== rplS, Large ribosomal subunit protein bL19 in Cupriavidus necator ==

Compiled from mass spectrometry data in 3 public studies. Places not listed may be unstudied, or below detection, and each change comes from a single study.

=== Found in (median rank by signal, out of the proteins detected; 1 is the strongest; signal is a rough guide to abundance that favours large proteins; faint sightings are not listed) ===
- cultured cells | #140 of 2000 (3 studies, 130 to 150)

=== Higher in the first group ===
- dilution rate 0.25 per h vs 0.05 per h, both fructose-limited [Cupriavidus necator H16 cells from substrate-limited chemostats]: 1.9x (n=4)
- dilution rate 0.25 per h vs 0.05 per h, both formate-limited [Cupriavidus necator H16 cells from substrate-limited chemostats]: 2.1x (n=4)